SWI/SNF-related matrix-associated actin-dependent regulator of chromatin subfamily A member 4 (Smarca4), Mus musculus [Q3TKT4] (entries 1 to 187 of 375)

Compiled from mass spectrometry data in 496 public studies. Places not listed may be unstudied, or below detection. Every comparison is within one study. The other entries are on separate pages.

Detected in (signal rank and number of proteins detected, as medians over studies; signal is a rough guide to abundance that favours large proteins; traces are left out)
activated CD4+ T cells | rank 150 of 4600 (2 studies, 120 to 170)
bone marrow pro/pre-B cells | rank 200 of 4200 (1 study)
lymph node T cells | rank 290 of 7000 (1 study)
KP-1 cells | rank 260 of 3600 (1 study)
anterior presomitic mesoderm | rank 410 of 7500 (1 study)
embryo head | rank 420 of 7400 (1 study)
B cells | rank 400 of 6000 (3 studies, 400 to 560)
posterior presomitic mesoderm | rank 450 of 7400 (1 study)
spleen B cells | rank 410 of 5900 (2 studies, 380 to 430)
ML-1 cells | rank 450 of 7000 (1 study)
somites | rank 480 of 7500 (1 study)
naive CD4+ T cells | rank 360 of 3800 (3 studies, 330 to 730)
LLC cells | rank 440 of 5500 (1 study)
dendritic cells | rank 150 of 560 (1 study)
B16 cells | rank 480 of 5600 (1 study)
preMegE bone marrow progenitors | rank 430 of 4200 (1 study)
neocortex | rank 490 of 5100 (1 study)
blood progenitor cells | rank 630 of 8300 (1 study)
activated B cells | rank 610 of 7800 (2 studies, 560 to 670)
Th2 cells | rank 590 of 7200 (2 studies, 470 to 720)
spermatogonia | rank 570 of 5900 (2 studies, 500 to 640)
cortical neurons (Mus musculus with West Nile virus) | rank 520 of 4800 (1 study)
muscle satellite cells | rank 390 of 2700 (1 study)
T cells | rank 630 of 6100 (3 studies, 250 to 1100)
preCFU-E bone marrow progenitors | rank 540 of 4400 (1 study)
head | rank 620 of 5800 (1 study)
induced regulatory T cells | rank 510 of 3800 (1 study)
inhibitory forebrain neurons | rank 520 of 3800 (1 study)
MutuDC cells | rank 700 of 6400 (1 study)
MH22a cells | rank 710 of 6300 (1 study)
B16-F10 cells | rank 770 of 7400 (1 study)
gastruloids | rank 640 of 5000 (1 study)
colon epithelium (Mus musculus with Citrobacter rodentium) | rank 720 of 6300 (1 study)
Hoxb8-FL cells | rank 470 of 2600 (1 study)
alveolar type 2 cells | rank 570 of 3700 (1 study)
KPK cells | rank 570 of 3700 (1 study)
AML cells | rank 700 of 5600 (1 study)
fibroblasts | rank 760 of 6400 (2 studies, 580 to 950)
naive CD8+ T cells | rank 680 of 4700 (2 studies, 650 to 700)
natural killer cells | rank 680 of 4600 (1 study)
bone marrow monocytes | rank 640 of 4100 (1 study)
CD4+ T cells | rank 820 of 6600 (8 studies, middle half 740 to 1200)
fetal liver HSPCs | rank 640 of 3800 (1 study)
forebrain excitatory neurons | rank 710 of 4700 (1 study)
T-cell blasts | rank 680 of 4100 (1 study)
E0771 cells | rank 820 of 6000 (1 study)
spinal cord stem cell cultures | rank 750 of 4900 (1 study)
neural progenitor cells | rank 750 of 4600 (2 studies, 720 to 780)
peritoneal mast cells | rank 770 of 4700 (1 study)
tail tendon | rank 540 of 2300 (1 study)
bone marrow inflammatory monocytes | rank 930 of 6700 (1 study)
cytotoxic T cells | rank 930 of 6600 (5 studies, 690 to 1100)
Th17 cells | rank 780 of 4600 (2 studies, 210 to 1300)
cardiac outflow tract | rank 910 of 6200 (1 study)
NSC-34 cells | rank 920 of 6300 (1 study)
spinal cord neural stem cells | rank 860 of 5400 (1 study)
spinal cord macrophages | rank 1100 of 8400 (1 study)
cortical neurons | rank 850 of 4900 (7 studies, 420 to 2100)
CD8+ T cells | rank 1000 of 6600 (13 studies, middle half 890 to 1200)
embryonic stem cells | rank 870 of 5000 (25 studies, middle half 670 to 1200)
peritoneal exudate cells | rank 860 of 4700 (1 study)
thymus | rank 1100 of 7900 (2 studies, 970 to 1300)
urine | rank 310 of 580 (1 study)
lung tumor | rank 920 of 5000 (2 studies, 320 to 1500)
spermatocytes | rank 1100 of 7000 (1 study)
embryo | rank 970 of 5400 (2 studies, 550 to 1400)
neural retina | rank 1000 of 6200 (2 studies, 910 to 1200)
leukemia stem cells | rank 1000 of 6100 (2 studies, 980 to 1100)
neural stem cells | rank 860 of 4000 (3 studies, 840 to 880)
MEF cells | rank 970 of 5100 (1 study)
CGR8 cells | rank 1100 of 6000 (1 study)
hepatoma cells | rank 1300 of 8600 (1 study)
J774A.1 cells | rank 1100 of 5900 (1 study)
pericytes | rank 1000 of 5000 (1 study)
embryonic cerebral cortex | rank 1100 of 6200 (2 studies, 940 to 1300)
lineage-negative bone marrow cells | rank 910 of 4000 (1 study)
mesangial cells | rank 860 of 3500 (1 study)
Hepa 1-6 cells | rank 1300 of 7800 (1 study)
neuroblastoma tumor | rank 1300 of 8200 (2 studies, 690 to 2000)
Ba/F3 cells | rank 1100 of 4900 (3 studies, 910 to 1100)
hepatocellular carcinoma tumor | rank 500 of 1100 (1 study)
Hoxb8 progenitor cells | rank 1000 of 4800 (1 study)
bone marrow neutrophils | rank 960 of 4000 (3 studies, 950 to 1900)
marginal zone B cells | rank 1100 of 4900 (1 study)
splenic marginal zone B cells | rank 1100 of 4900 (1 study)
glomerular endothelial cells | rank 990 of 4000 (1 study)
hematopoietic stem cells | rank 620 of 1500 (3 studies, 540 to 800)
blood basophils | rank 960 of 3700 (1 study)
cortical thymic epithelial cells | rank 860 of 2900 (1 study)
hematopoietic progenitor cells | rank 1300 of 6600 (1 study)
pluripotent stem cells | rank 1300 of 7000 (1 study)
gastric epithelial cells | rank 1100 of 4400 (1 study)
ileum | rank 1300 of 6100 (1 study)
cortical cultures (Mus musculus with Human alphaherpesvirus 1) | rank 1000 of 4100 (1 study)
cortical cultures | rank 850 of 2700 (2 studies, 360 to 1300)
NIH-3T3 cells | rank 1200 of 5300 (6 studies, 490 to 1800)
preosteoclasts | rank 1300 of 5600 (1 study)
IMG microglial cells | rank 1500 of 7700 (2 studies, 1200 to 1800)
RAW264.7 cells | rank 1200 of 4900 (5 studies, 920 to 1600)
pre-B cells | rank 950 of 3000 (2 studies, 530 to 1400)
colon epithelial cells | rank 1200 of 4700 (5 studies, 880 to 1500)
skin fibroblasts | rank 1300 of 5400 (1 study)
immortalized macrophages | rank 1200 of 4900 (1 study)
mini-oocytes | rank 1400 of 6000 (1 study)
N9 microglia | rank 1400 of 6300 (1 study)
activated splenocytes | rank 1300 of 5000 (1 study)
lung tumor-derived cells | rank 770 of 1800 (1 study)
kidney medullary cells | rank 1200 of 4200 (1 study)
LM3 cells | rank 1400 of 5800 (1 study)
ovary | rank 1500 of 6900 (2 studies, 1200 to 1900)
diaphragm | rank 1500 of 6100 (1 study)
distal colon | rank 1400 of 6000 (1 study)
primary myoblasts | rank 1400 of 5000 (2 studies, 720 to 2000)
spleen | rank 1600 of 6600 (11 studies, middle half 1200 to 1800)
CLU177 cells | rank 1200 of 4100 (1 study)
bone marrow-derived macrophages | rank 1500 of 6100 (9 studies, middle half 1300 to 1900)
LSK hematopoietic stem and progenitor cells | rank 760 of 1500 (1 study)
cortical projection neurons | rank 740 of 1400 (1 study)
Neuro-2a cells | rank 1200 of 3500 (3 studies, 590 to 1200)
MIN6 cells | rank 1500 of 5600 (2 studies, 1400 to 1600)
proximal colon | rank 1500 of 5900 (1 study)
kidney glomerulus | rank 1900 of 8800 (1 study)
Y1 cells | rank 1200 of 3400 (1 study)
intestinal crypts | rank 1200 of 3800 (2 studies, 780 to 1700)
C2C12 cells | rank 1600 of 6100 (2 studies, 1500 to 1700)
primary neurons | rank 1900 of 9200 (1 study)
microglia | rank 1600 of 6000 (9 studies, middle half 1300 to 2700)
retina | rank 1400 of 4500 (11 studies, middle half 990 to 1800)
pancreatic cancer organoids | rank 1500 of 5100 (1 study)
glomeruli | rank 2000 of 9700 (1 study)
intestinal organoids | rank 1400 of 4600 (3 studies, 850 to 1900)
lung fibroblasts | rank 1700 of 7100 (1 study)
colon absorptive progenitor cells | rank 840 of 1600 (1 study)
bone marrow | rank 1400 of 4400 (4 studies, 1300 to 1500)
Hoxb8-derived neutrophils | rank 1300 of 3900 (1 study)
tendon | rank 1000 of 2300 (1 study)
podocytes | rank 1600 of 5500 (2 studies, 1400 to 1800)
blastocyst | rank 1400 of 4400 (3 studies, 870 to 2000)
macrophages | rank 1600 of 5500 (2 studies, 1200 to 2000)
colon secretory progenitor cells | rank 740 of 1100 (1 study)
cecal submucosal edema | rank 1000 of 2100 (1 study)
colon crypt stem cells | rank 890 of 1600 (1 study)
lung neutrophils | rank 1400 of 4000 (2 studies, 1300 to 1600)
BMA3.1A7 cells | rank 1700 of 5500 (1 study)
muscle stem cells | rank 1700 of 5900 (2 studies, 1300 to 2200)
cortical astrocytes | rank 1800 of 6500 (1 study)
mIMCD-3 cells | rank 1600 of 5100 (2 studies, 830 to 2400)
alveolar macrophages | rank 1400 of 4000 (1 study)
round spermatids | rank 1800 of 6100 (2 studies, 850 to 2800)
Pfa1 cells | rank 1500 of 4100 (1 study)
retinal progenitor cells | rank 1600 of 4700 (1 study)
tenocytes | rank 1900 of 6200 (1 study)
BV-2 cells | rank 1900 of 6200 (3 studies, 1400 to 3100)
lung adenocarcinoma cells | rank 1800 of 5500 (1 study)
RAW264.7 cells (Mus musculus with Streptococcus suis) | rank 1300 of 2800 (1 study)
iKras PDAC cells | rank 1700 of 5100 (1 study)
stomach | rank 2100 of 7700 (3 studies, 2100 to 3400)
osteoclasts | rank 1400 of 3400 (1 study)
embryonic fibroblasts | rank 1700 of 5000 (25 studies, middle half 1300 to 2100)
splenic red pulp macrophages | rank 2000 of 6400 (1 study)
mast cells | rank 2000 of 6600 (1 study)
liver-recruited macrophages | rank 1700 of 4600 (1 study)
colon (Mus musculus with Citrobacter rodentium) | rank 1700 of 4700 (1 study)
cultured microglia | rank 2100 of 7000 (1 study)
splenic CD4+ T cells | rank 1000 of 1700 (1 study)
intestinal epithelial cells | rank 2200 of 7300 (1 study)
liver sinusoidal endothelial cells | rank 2100 of 6500 (1 study)
Pfa1 embryonic fibroblasts | rank 1100 of 1900 (1 study)
thoracic aorta | rank 2300 of 7900 (1 study)
NCU10K cells | rank 1500 of 3600 (1 study)
AML12 cells | rank 1700 of 4100 (3 studies, 1400 to 2000)
small intestine epithelium | rank 1700 of 4200 (2 studies, 1500 to 2000)
jejunum | rank 2200 of 6700 (2 studies, 2100 to 2300)
γδT17 cells | rank 2100 of 6100 (1 study)
Hoxb8-derived macrophages | rank 1800 of 4300 (1 study)
heart left ventricle | rank 1900 of 5100 (1 study)
back skin | rank 1600 of 3600 (1 study)
pancreatic cancer cells | rank 2300 of 7100 (1 study)
large intestine | rank 2400 of 7300 (1 study)
lens | rank 1600 of 3100 (2 studies, 1500 to 1600)
small cell lung cancer cells | rank 2100 of 5700 (1 study)
Paneth cells | rank 1900 of 4600 (1 study)
pancreatic islets | rank 2600 of 8400 (3 studies, 2000 to 2700)
hepatocytes | rank 2400 of 7100 (2 studies, 1700 to 3100)
Paneth cells (Mus musculus with Salmonella enterica) | rank 1900 of 4600 (1 study)
hippocampal neurons | rank 2500 of 7300 (2 studies)
cerebral cortex | rank 2100 of 5500 (6 studies, 640 to 3700)